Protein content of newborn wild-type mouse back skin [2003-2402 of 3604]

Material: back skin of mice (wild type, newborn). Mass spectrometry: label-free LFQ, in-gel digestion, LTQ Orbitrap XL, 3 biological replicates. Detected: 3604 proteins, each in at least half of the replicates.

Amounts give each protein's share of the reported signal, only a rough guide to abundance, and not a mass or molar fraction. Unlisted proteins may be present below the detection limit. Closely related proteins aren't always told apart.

Trafficking protein particle complex subunit 3 (Trappc3): 28 ppm; IST1 homolog (Ist1): 28 ppm; Transcription elongation factor A protein 1 (Tcea1): 28 ppm; Nucleoredoxin (Nxn): 28 ppm; Protein unc-45 homolog A (Unc45a): 28 ppm; Integrator complex assembly factor BRAT1 (Brat1): 28 ppm; Actin-related protein 2/3 complex subunit 1A (Arpc1a): 28 ppm; von Willebrand factor A domain-containing protein 1 (Vwa1): 28 ppm; Rho guanine nucleotide exchange factor 1 (Arhgef1): 28 ppm; Kinesin light chain 1 (Klc1): 28 ppm.
Starch-binding domain-containing protein 1 (Stbd1): 28 ppm; Protein S100-A4 (S100a4): 28 ppm; Inositol monophosphatase 2 (Impa2): 28 ppm; Glycogen synthase kinase-3 beta (Gsk3b): 28 ppm; Calcineurin B homologous protein 1 (Chp1): 28 ppm; Caveolin-3 (Cav3): 28 ppm; Leucine-rich repeat-containing protein 15 (Lrrc15): 28 ppm; Switch-associated protein 70 (Swap70): 28 ppm, found in 2 of 3; Serine/threonine-protein phosphatase 6 regulatory subunit 1 (Ppp6r1): 28 ppm; Neurolysin, mitochondrial (Nln): 28 ppm.
Fibulin-1 (Fbln1): 28 ppm; N-alpha-acetyltransferase 25, NatB auxiliary subunit (Naa25): 28 ppm; SWI/SNF-related matrix-associated actin-dependent regulator of chromatin subfamily D member 2 (Smarcd2): 27 ppm; 5-oxoprolinase (Oplah): 27 ppm; Mitochondrial-processing peptidase subunit alpha (Pmpca): 27 ppm; Selenide, water dikinase 1 (Sephs1): 27 ppm; Fetuin-B (Fetub): 27 ppm; Tuftelin (Tuft1): 27 ppm; Symplekin (Sympk): 27 ppm; RNA-binding protein with serine-rich domain 1 (Rnps1): 27 ppm.
Enoyl-[acyl-carrier-protein] reductase, mitochondrial (Mecr): 27 ppm; Small COPII coat GTPase SAR1B (Sar1b): 27 ppm; Ubiquitin-like-conjugating enzyme ATG3 (Atg3): 27 ppm, found in 2 of 3; Ran-binding protein 3 (Ranbp3): 27 ppm; Epithelial splicing regulatory protein 1 (Esrp1): 27 ppm; Lysosome membrane protein 2 (Scarb2): 27 ppm; Small ubiquitin-related modifier 1 (Sumo1): 27 ppm; Protein farnesyltransferase/geranylgeranyltransferase type-1 subunit alpha (Fnta): 27 ppm; COMM domain-containing protein 3 (Commd3): 27 ppm; Leucyl-cystinyl aminopeptidase (Lnpep): 27 ppm.
Cytosolic 10-formyltetrahydrofolate dehydrogenase (Aldh1l1): 27 ppm; Putative protein-lysine deacylase ABHD14B (Abhd14b): 27 ppm; Protein arginine N-methyltransferase 5 (Prmt5): 27 ppm; Crk-like protein (Crkl): 27 ppm; Na(+)/H(+) exchange regulatory cofactor NHE-RF1 (Nherf1): 27 ppm; Large ribosomal subunit protein uL10m (Mrpl10): 27 ppm; Zinc finger protein 185 (Zfp185): 27 ppm; Serine/arginine-rich splicing factor 9 (Srsf9): 27 ppm; ATP-dependent RNA helicase DDX3Y (Ddx3y): 27 ppm; Endoplasmic reticulum junction formation protein lunapark (Lnpk): 27 ppm.
Large ribosomal subunit protein eL43 (Rpl37a): 27 ppm; Thymidylate kinase (Dtymk): 27 ppm; Sulfite oxidase, mitochondrial (Suox): 27 ppm, found in 2 of 3; Importin subunit alpha-3 (Kpna4): 27 ppm; Cell division cycle and apoptosis regulator protein 1 (Ccar1): 27 ppm; Complement factor H (Cfh): 27 ppm; Aminoacylase-1 (Acy1): 26 ppm; Glycine amidinotransferase, mitochondrial (Gatm): 26 ppm; Methylcrotonoyl-CoA carboxylase beta chain, mitochondrial (Mccc2): 26 ppm; Signal peptidase complex subunit 1 (Spcs1): 26 ppm.
UV excision repair protein RAD23 homolog A (Rad23a): 26 ppm; U4/U6 small nuclear ribonucleoprotein Prp31 (Prpf31): 26 ppm; NADH dehydrogenase [ubiquinone] 1 beta subcomplex subunit 1 (Ndufb1): 26 ppm; Malignant T-cell-amplified sequence 1 (Mcts1/Mcts2): 26 ppm; BUB3-interacting and GLEBS motif-containing protein ZNF207 (Znf207): 26 ppm; Serine/threonine-protein phosphatase 2A 56 kDa regulatory subunit epsilon isoform (Ppp2r5e): 26 ppm; Vesicle transport through interaction with t-SNAREs homolog 1B (Vti1b): 26 ppm; MOB kinase activator 1A (Mob1a): 26 ppm; Cyclin-dependent kinase 4 (Cdk4): 26 ppm; DNA topoisomerase 2-alpha (Top2a): 26 ppm.
Serine/threonine-protein phosphatase PGAM5, mitochondrial (Pgam5): 26 ppm; Prostaglandin E synthase 3 (Ptges3): 26 ppm; Selenoprotein F (Selenof): 26 ppm; V-type proton ATPase subunit F (Atp6v1f): 26 ppm; E3 UFM1-protein ligase 1 (Ufl1): 26 ppm; Immunoglobulin kappa variable 1-135 (Igkv1-135): 26 ppm; CCR4-NOT transcription complex subunit 9 (Cnot9): 26 ppm; Gephyrin (Gphn): 26 ppm; (3R)-3-hydroxyacyl-CoA dehydrogenase (Hsd17b8): 26 ppm; Nuclear protein localization protein 4 homolog (Nploc4): 26 ppm.
Ras-related protein Rab-21 (Rab21): 26 ppm; Nucleobindin-2 (Nucb2): 26 ppm; Epidermal growth factor receptor (Egfr): 26 ppm; Ras GTPase-activating protein-binding protein 2 (G3bp2): 26 ppm; Cullin-4B (Cul4b): 26 ppm; Calcium uniporter protein, mitochondrial (Mcu): 25 ppm; ERO1-like protein alpha (Ero1a): 25 ppm; Coatomer subunit zeta-2 (Copz2): 25 ppm; Rho guanine nucleotide exchange factor 7 (Arhgef7): 25 ppm; Methionine aminopeptidase 2 (Metap2): 25 ppm.
Lanosterol 14-alpha demethylase (Cyp51a1): 25 ppm; Complement C4-B (C4b): 25 ppm; Metaxin-1 (Mtx1): 25 ppm; BAG family molecular chaperone regulator 2 (Bag2): 25 ppm; Signal transducer and activator of transcription 5B (Stat5b): 25 ppm; Vacuolar protein sorting-associated protein 52 homolog (Vps52): 25 ppm; Cleavage and polyadenylation specificity factor subunit 2 (Cpsf2): 25 ppm; Cingulin (Cgn): 25 ppm; Non-SMC condensin I complex, subunit G (Ncapg): 25 ppm; Voltage-dependent calcium channel subunit alpha-2/delta-1 (Cacna2d1): 25 ppm.
Fermitin family homolog 3 (Fermt3): 25 ppm; Methylosome subunit pICln (Clns1a): 25 ppm; Heat shock protein beta-6 (Hspb6): 25 ppm; E3 ubiquitin-protein ligase CHIP (Stub1): 25 ppm; Dipeptidase 1 (Dpep1): 25 ppm; V-type proton ATPase subunit D (Atp6v1d): 25 ppm; Alpha-2-macroglobulin receptor-associated protein (Lrpap1): 25 ppm; Protein SON (Son): 25 ppm; Methylthioribulose-1-phosphate dehydratase (Apip): 25 ppm; ATP-dependent clpX-like chaperone, mitochondrial (Clpx): 25 ppm.
Spectrin alpha chain, erythrocytic 1 (Spta1): 25 ppm; Glycylpeptide N-tetradecanoyltransferase 1 (Nmt1): 25 ppm; Caveolae-associated protein 4 (Cavin4): 25 ppm; Oligoribonuclease, mitochondrial (Rexo2): 24 ppm; Pyrroline-5-carboxylate reductase 2 (Pycr2): 24 ppm; Beta-glucuronidase (Gusb): 24 ppm; Pre-mRNA 3'-end-processing factor FIP1 (Fip1l1): 24 ppm; U4/U6 small nuclear ribonucleoprotein Prp4 (Prpf4): 24 ppm; Large ribosomal subunit protein mL40 (Mrpl40): 24 ppm; Signal recognition particle receptor subunit alpha (Srpra): 24 ppm.
Glycerol-3-phosphate dehydrogenase 1-like protein (Gpd1l): 24 ppm; GTP-binding protein 4 (Gtpbp4): 24 ppm; Protein S100-A1 (S100a1): 24 ppm; Agrin (Agrn): 24 ppm; SWI/SNF-related matrix-associated actin-dependent regulator of chromatin subfamily B member 1 (Smarcb1): 24 ppm; H/ACA ribonucleoprotein complex subunit 1 (Gar1): 24 ppm; Peptidyl-prolyl cis-trans isomerase FKBP11 (Fkbp11): 24 ppm; Glutamate--cysteine ligase regulatory subunit (Gclm): 24 ppm; Prefoldin subunit 4 (Pfdn4): 24 ppm; Cullin-2 (Cul2): 24 ppm.
DnaJ heat shock protein family (Hsp40) member C13 (Dnajc13): 24 ppm; Gap junction alpha-1 protein (Gja1): 24 ppm; Ubiquitin-conjugating enzyme E2 variant 1 (Ube2v1): 24 ppm; Phosducin-like protein 3 (Pdcl3): 24 ppm; Ribosome maturation protein SBDS (Sbds): 24 ppm; WW domain-binding protein 11 (Wbp11): 24 ppm; Protein S100-A8 (S100a8): 24 ppm; Small ribosomal subunit protein mS23 (Mrps23): 24 ppm; Serine/threonine-protein kinase 24 (Stk24): 24 ppm; Tumor necrosis factor alpha-induced protein 8 (Tnfaip8): 24 ppm.
Cysteine--tRNA ligase, cytoplasmic (Cars1): 24 ppm; Alpha-1-antitrypsin 1-4 (Serpina1d): 24 ppm; Interferon-induced transmembrane protein 3 (Ifitm3): 24 ppm; Neutral amino acid transporter B(0) (Slc1a5): 24 ppm; DnaJ homolog subfamily B member 1 (Dnajb1): 24 ppm; Guanine nucleotide-binding protein subunit alpha-13 (Gna13): 24 ppm; MMS19 nucleotide excision repair protein homolog (Mms19): 24 ppm; DNA repair protein RAD50 (Rad50): 23 ppm; Actin-binding protein WASF2 (Wasf2): 23 ppm; Enolase-phosphatase E1 (Enoph1): 23 ppm.
Serine/threonine-protein kinase mTOR (Mtor): 23 ppm; Serine hydrolase RBBP9 (Rbbp9): 23 ppm; Phosphoserine phosphatase (Psph): 23 ppm; Protein phosphatase 1 regulatory subunit 14B (Ppp1r14b): 23 ppm; Cytosolic phospholipase A2 (Pla2g4a): 23 ppm; Prefoldin subunit 6 (Pfdn6): 23 ppm; GMP reductase 1 (Gmpr): 23 ppm; Retinol dehydrogenase 12 (Rdh12): 23 ppm; H/ACA ribonucleoprotein complex subunit 2 (Nhp2): 23 ppm; Tax1-binding protein 3 (Tax1bp3): 23 ppm.
1-acylglycerol-3-phosphate O-acyltransferase ABHD5 (Abhd5): 23 ppm; Pre-mRNA-splicing factor SYF1 (Xab2): 23 ppm; Pyridoxine-5'-phosphate oxidase (Pnpo): 23 ppm; Polymerase delta-interacting protein 2 (Poldip2): 23 ppm; Myeloid-associated differentiation marker (Myadm): 23 ppm; Glucose-induced degradation protein 8 homolog (Gid8): 23 ppm; Ig kappa chain V-V region HP 93G7 (P01645): 23 ppm; Leucine zipper transcription factor-like protein 1 (Lztfl1): 23 ppm; Protein phosphatase 1 regulatory subunit 21 (Ppp1r21): 23 ppm; DNA-directed RNA polymerase II subunit RPB1 (Polr2a): 23 ppm.
Armadillo repeat-containing protein 10 (Armc10): 23 ppm; Proactivator polypeptide-like 1 (Psapl1): 23 ppm; Septin-5 (Septin5): 23 ppm; Keratin, type II cuticular Hb6 (Krt86): 23 ppm; Carbonic anhydrase 5B, mitochondrial (Ca5b): 23 ppm; Insulin-like growth factor 2 mRNA-binding protein 2 (Igf2bp2): 23 ppm; Lysosomal alpha-mannosidase (Man2b1): 23 ppm; Protein transport protein Sec61 subunit gamma (Sec61g): 23 ppm; Epidermal growth factor receptor kinase substrate 8-like protein 2 (Eps8l2): 23 ppm; Protein kinase C and casein kinase II substrate protein 3 (Pacsin3): 23 ppm.
CCAAT/enhancer-binding protein zeta (Cebpz): 23 ppm; Transmembrane emp24 domain-containing protein 7 (Tmed7): 23 ppm; Monocarboxylate transporter 1 (Slc16a1): 23 ppm; Alanine aminotransferase 1 (Gpt): 22 ppm; Endothelial differentiation-related factor 1 (Edf1): 22 ppm; Peflin (Pef1): 22 ppm; Myosin regulatory light polypeptide 9 (Myl9): 22 ppm; Tyrosine-protein phosphatase non-receptor type 6 (Ptpn6): 22 ppm; TSC22 domain family protein 1 (Tsc22d1/Tsc22d2): 22 ppm; DNA ligase 3 (Lig3): 22 ppm.
Thioredoxin reductase 1, cytoplasmic (Txnrd1): 22 ppm; Regulator of microtubule dynamics protein 1 (Rmdn1): 22 ppm; Condensin complex subunit 2 (Ncaph): 22 ppm; Haloacid dehalogenase-like hydrolase domain-containing protein 3 (Hdhd3): 22 ppm; Nuclear pore complex protein Nup153 (Nup153): 22 ppm; Thrombospondin-1 (Thbs1): 22 ppm; Tumor susceptibility gene 101 protein (Tsg101): 22 ppm; Metastasis-associated protein MTA1 (Mta1): 22 ppm; Gamma-enolase (Eno2): 22 ppm; Beta-catenin-like protein 1 (Ctnnbl1): 22 ppm.
Nicastrin (Ncstn): 22 ppm; Keratin, type I cytoskeletal 24 (Krt24): 22 ppm, found in 2 of 3; Cytochrome b-c1 complex subunit 6, mitochondrial (Uqcrh): 22 ppm; Estradiol 17-beta-dehydrogenase 11 (Hsd17b11): 22 ppm; Cytoglobin (Cygb): 22 ppm; Single-stranded DNA-binding protein, mitochondrial (Ssbp1): 22 ppm; Annexin A9 (Anxa9): 22 ppm; H-2 class I histocompatibility antigen, D-B alpha chain (H2-D1): 22 ppm; Small ribosomal subunit protein mS39 (Ptcd3): 22 ppm; 5-hydroxyisourate hydrolase (Urah): 22 ppm.
Large ribosomal subunit protein mL46 (Mrpl46): 22 ppm; Tyrosine-protein phosphatase non-receptor type 11 (Ptpn11): 22 ppm; Ubiquitin-conjugating enzyme E2 H (Ube2h): 22 ppm; Pyrroline-5-carboxylate reductase 3 (Pycr3): 22 ppm; Dystroglycan 1 (Dag1): 22 ppm; FERM, ARHGEF and pleckstrin domain-containing protein 1 (Farp1): 22 ppm; AP-3 complex subunit mu-1 (Ap3m1): 22 ppm; Large ribosomal subunit protein bL28m (Mrpl28): 22 ppm; DNA polymerase delta catalytic subunit (Pold1): 22 ppm; THUMP domain-containing protein 1 (Thumpd1): 22 ppm.
TAF15 RNA polymerase II, TATA box binding protein (TBP)-associated factor (Taf15): 21 ppm; Ataxin-2-like protein (Atxn2l): 21 ppm; CD9 antigen (Cd9): 21 ppm; Matrilin-2 (Matn2): 21 ppm; Replication protein A 14 kDa subunit (Rpa3): 21 ppm; FAS-associated factor 2 (Faf2): 21 ppm; Large ribosomal subunit protein mL41 (Mrpl41): 21 ppm; Huntingtin-interacting protein 1 (Hip1): 21 ppm; Neuromodulin (Gap43): 21 ppm; Mevalonate kinase (Mvk): 21 ppm.
Peptidyl-prolyl cis-trans isomerase FKBP8 (Fkbp8): 21 ppm; Methionine adenosyltransferase 2 subunit beta (Mat2b): 21 ppm; Loricrin (Loricrin): 21 ppm; Phosphatidylinositol transfer protein alpha isoform (Pitpna): 21 ppm; Transmembrane emp24 domain-containing protein 4 (Tmed4): 21 ppm; Lysophosphatidic acid phosphatase type 6 (Acp6): 21 ppm; Translational activator of cytochrome c oxidase 1 (Taco1): 21 ppm; Dystrophin (Dmd): 21 ppm; U6 snRNA-associated Sm-like protein LSm4 (Lsm4): 21 ppm; Dehydrogenase/reductase SDR family member 7 (Dhrs7): 21 ppm.
High mobility group nucleosome-binding domain-containing protein 3 (Hmgn3): 21 ppm; Peptidyl-prolyl cis-trans isomerase NIMA-interacting 4 (Pin4): 21 ppm; Atypical kinase COQ8A, mitochondrial (Coq8a): 21 ppm; ADP-dependent glucokinase (Adpgk): 21 ppm; H1 histone family, member X (H1f10): 21 ppm; Bifunctional epoxide hydrolase 2 (Ephx2): 21 ppm; U4/U6 small nuclear ribonucleoprotein Prp3 (Prpf3): 21 ppm; C-terminal-binding protein 2 (Ctbp2): 21 ppm; Collectin-12 (Colec12): 21 ppm; Glycerol-3-phosphate phosphatase (Pgp): 21 ppm.
Choline-phosphate cytidylyltransferase A (Pcyt1a): 21 ppm; Claudin-1 (Cldn1): 21 ppm; Phosphoglucomutase-like protein 5 (Pgm5): 21 ppm; Putative lipid scramblase CLPTM1 (Clptm1): 21 ppm; Ubiquitin carboxyl-terminal hydrolase isozyme L1 (Uchl1): 21 ppm; Histone acetyltransferase type B catalytic subunit (Hat1): 21 ppm; Splicing factor 3A subunit 2 (Sf3a2): 21 ppm; BolA-like protein 1 (Bola1): 21 ppm; Integral membrane protein 2B (Itm2b): 21 ppm; ATP synthase F(1) complex subunit epsilon, mitochondrial (Atp5f1e): 21 ppm.
Protein MIX23 (Mix23): 21 ppm; Nucleoporin NUP35 (Nup35): 21 ppm; Protein disulfide-isomerase A5 (Pdia5): 21 ppm; NIF3-like protein 1 (Nif3l1): 20 ppm; NADH-cytochrome b5 reductase 1 (Cyb5r1): 20 ppm; Mitochondrial import inner membrane translocase subunit Tim23 (Timm23): 20 ppm; Ras-related C3 botulinum toxin substrate 2 (Rac2): 20 ppm; Histone-lysine N-methyltransferase Smyd1 (Smyd1): 20 ppm; Stromal cell-derived factor 2 (Sdf2): 20 ppm; 5'-3' exonuclease PLD3 (Pld3): 20 ppm.
Glutathione S-transferase kappa 1 (Gstk1): 20 ppm; Electrogenic aspartate/glutamate antiporter SLC25A13, mitochondrial (Slc25a13): 20 ppm; Serpin B7 (Serpinb7): 20 ppm; BRI3-binding protein (Bri3bp): 20 ppm; Fibrillin-2 (Fbn2): 20 ppm; Protein Red (Ik): 20 ppm; SUN domain-containing protein 1 (Sun1): 20 ppm; Hepatocyte growth factor-regulated tyrosine kinase substrate (Hgs): 20 ppm; Mitochondrial import inner membrane translocase subunit Tim9 (Timm9): 20 ppm; Structural maintenance of chromosomes flexible hinge domain-containing protein 1 (Smchd1): 20 ppm.
WD40 repeat-containing protein SMU1 (Smu1): 20 ppm; Rab GTPase-activating protein 1 (Rabgap1): 20 ppm; Translocation protein SEC63 homolog (Sec63): 20 ppm; BolA-like protein 2 (Bola2): 20 ppm; Protein FAM98B (Fam98b): 20 ppm; Immunoglobulin-binding protein 1 (Igbp1): 20 ppm; Keratin, type II cytoskeletal 80 (Krt80): 20 ppm; Sorbitol dehydrogenase (Sord): 20 ppm; Argininosuccinate lyase (Asl): 20 ppm; Developmentally-regulated GTP-binding protein 2 (Drg2): 20 ppm.
Serine/threonine-protein phosphatase 4 regulatory subunit 3A (Ppp4r3a): 20 ppm; Prefoldin subunit 1 (Pfdn1): 20 ppm; Syntaxin-8 (Stx8): 20 ppm; PAT complex subunit CCDC47 (Ccdc47): 20 ppm; NADH dehydrogenase [ubiquinone] 1 alpha subcomplex subunit 3 (Ndufa3): 20 ppm; Adaptin ear-binding coat-associated protein 2 (Necap2): 20 ppm; Queuosine 5'-phosphate N-glycosylase/hydrolase (QNG1): 20 ppm; Protein canopy homolog 4 (Cnpy4): 20 ppm; Golgi phosphoprotein 3 (Golph3): 20 ppm; Caveolin-2 (Cav2): 20 ppm.
Adenylosuccinate synthetase isozyme 1 (Adss1): 20 ppm; Glycogenin-1 (Gyg1): 19 ppm; Heat shock 70 kDa protein 4L (Hspa4l): 19 ppm; Echinoderm microtubule-associated protein-like 4 (Eml4): 19 ppm; Protein FAM136A (Fam136a): 19 ppm; High affinity immunoglobulin epsilon receptor subunit gamma (Fcer1g): 19 ppm; PDZ domain-containing protein GIPC1 (Gipc1): 19 ppm; Mitochondrial import inner membrane translocase subunit Tim8 B (Timm8b): 19 ppm; FAS-associated factor 1 (Faf1): 19 ppm; DIS3-like exonuclease 2 (Dis3l2): 19 ppm.
Alpha-1,3/1,6-mannosyltransferase ALG2 (Alg2): 19 ppm; NADH dehydrogenase [ubiquinone] 1 beta subcomplex subunit 2, mitochondrial (Ndufb2): 19 ppm; MARCKS-related protein (Marcksl1): 19 ppm; 3'(2'),5'-bisphosphate nucleotidase 1 (Bpnt1): 19 ppm; ATP-dependent RNA helicase DDX19A (Ddx19a): 19 ppm; Fatty acid CoA ligase Acsl3 (Acsl3): 19 ppm; Peptidyl-prolyl cis-trans isomerase FKBP7 (Fkbp7): 19 ppm; Heat shock 70 kDa protein 12B (Hspa12b): 19 ppm; Mitotic spindle assembly checkpoint protein MAD2A (Mad2l1): 19 ppm; Paired amphipathic helix protein Sin3a (Sin3a): 19 ppm.
Laminin subunit beta-3 (Lamb3): 19 ppm; E3 ubiquitin-protein ligase RBX1 (Rbx1): 19 ppm; Twinfilin-2 (Twf2): 19 ppm; Partner of Y14 and mago (Pym1): 19 ppm; Superkiller complex protein 2 (Skic2): 19 ppm; Immunoglobulin kappa variable 6-13 (Igkv6-13): 19 ppm; Treacle protein (Tcof1): 19 ppm; Core-binding factor subunit beta (Cbfb): 19 ppm; Histone-arginine methyltransferase CARM1 (Carm1): 19 ppm; Putative hydroxypyruvate isomerase (Hyi): 19 ppm, found in 2 of 3.
Microfibril-associated glycoprotein 4 (Mfap4): 19 ppm; Testis-expressed protein 10 (Tex10): 19 ppm; Target of Myb1 membrane trafficking protein (Tom1): 19 ppm; Transmembrane emp24 domain-containing protein 5 (Tmed5): 19 ppm; Double-stranded RNA-binding protein Staufen homolog 1 (Stau1): 19 ppm; Carboxypeptidase A4 (Cpa4): 19 ppm; N(4)-(beta-N-acetylglucosaminyl)-L-asparaginase (Aga): 19 ppm; DNA-directed RNA polymerases I, II, and III subunit RPABC1 (Polr2e): 19 ppm; Fatty acid-binding protein, heart (Fabp3): 19 ppm; Cytochrome c oxidase subunit 7A2-like, mitochondrial (Cox7a2l): 19 ppm, found in 2 of 3.
Conserved oligomeric Golgi complex subunit 5 (Cog5): 19 ppm; Protein O-mannosyl-transferase TMTC3 (Tmtc3): 19 ppm; Unconventional myosin-Ie (Myo1e): 19 ppm; NEDD8-activating enzyme E1 catalytic subunit (Uba3): 19 ppm; Epithelial splicing regulatory protein 2 (Esrp2): 19 ppm; Trimeric intracellular cation channel type A (Tmem38a): 19 ppm; Protein BRICK1 (Brk1): 19 ppm; ATP-dependent RNA helicase DDX18 (Ddx18): 19 ppm; Tubulin-specific chaperone D (Tbcd): 19 ppm; Prostacyclin synthase (Ptgis): 19 ppm.
ADP-ribosylation factor-like protein 8A (Arl8a): 19 ppm; Immediate early response 3-interacting protein 1 (Ier3ip1): 19 ppm; Derlin-1 (Derl1): 18 ppm; Protein NDRG3 (Ndrg3): 18 ppm; GDP-fucose protein O-fucosyltransferase 2 (Pofut2): 18 ppm; CCA tRNA nucleotidyltransferase 1, mitochondrial (Trnt1): 18 ppm; MOB-like protein phocein (Mob4): 18 ppm; Laminin subunit alpha-5 (Lama5): 18 ppm; Tubulin beta-3 chain (Tubb3): 18 ppm; AP-1 complex subunit sigma-1A (Ap1s1): 18 ppm.
Epoxide hydrolase 1 (Ephx1): 18 ppm; Dolichol-phosphate mannosyltransferase subunit 3 (Dpm3): 18 ppm; RWD domain-containing protein 1 (Rwdd1): 18 ppm; Ubiquitin conjugation factor E4 B (Ube4b): 18 ppm; Ras-related GTP-binding protein A (Rraga/Rragb): 18 ppm; SWI/SNF-related matrix-associated actin-dependent regulator of chromatin subfamily E member 1 (Smarce1): 18 ppm; SH3 domain-binding glutamic acid-rich protein (Sh3bgr): 18 ppm; Multifunctional methyltransferase subunit TRM112-like protein (Trmt112): 18 ppm; C-Jun-amino-terminal kinase-interacting protein 4 (Spag9): 18 ppm; Interleukin-36 receptor antagonist protein (Il36rn): 18 ppm.
PDZ and LIM domain protein 2 (Pdlim2): 18 ppm; Follistatin-related protein 1 (Fstl1): 18 ppm; Nucleolar GTP-binding protein 2 (Gnl2): 18 ppm; Muscleblind-like protein 1 (Mbnl1): 18 ppm; Acylphosphatase-2 (Acyp2): 18 ppm; Golgin subfamily A member 5 (Golga5): 18 ppm; Exocyst complex component 4 (Exoc4): 18 ppm; Flotillin-1 (Flot1): 18 ppm; Endoplasmic reticulum membrane protein complex subunit 7 (Emc7): 18 ppm; Peroxisomal acyl-coenzyme A oxidase 1 (Acox1): 18 ppm.
Glypican-4 (Gpc4): 18 ppm; Oxygen-dependent coproporphyrinogen-III oxidase, mitochondrial (Cpox): 18 ppm; Procathepsin L (Ctsl): 18 ppm; AP-3 complex subunit sigma-1 (Ap3s1): 18 ppm; CDGSH iron-sulfur domain-containing protein 1 (Cisd1): 18 ppm; Beta-hexosaminidase subunit alpha (Hexa): 18 ppm; Translocation protein SEC62 (Sec62): 18 ppm; NmrA-like family domain-containing protein 1 (Nmral1): 18 ppm; DNA ligase 1 (Lig1): 18 ppm; Steryl-sulfatase (Sts): 18 ppm.
RNA-binding protein FXR2 (Fxr2): 18 ppm; Ubiquitin-like modifier-activating enzyme 5 (Uba5): 18 ppm; Prostaglandin reductase-3 (Ptgr3): 18 ppm; UDP-glucuronosyltransferase 1A7 (Ugt1a7/Ugt1a9/Ugt1a2): 18 ppm; Mitotic-spindle organizing protein 1 (Mzt1): 18 ppm; Immunoglobulin heavy variable V1-18 (Ighv1-18): 18 ppm; Actin-binding LIM protein 1 (Ablim1): 18 ppm; Quinone oxidoreductase (Cryz): 18 ppm; Proto-oncogene tyrosine-protein kinase Src (Src): 18 ppm; NAD-dependent protein deacetylase sirtuin-2 (Sirt2): 18 ppm.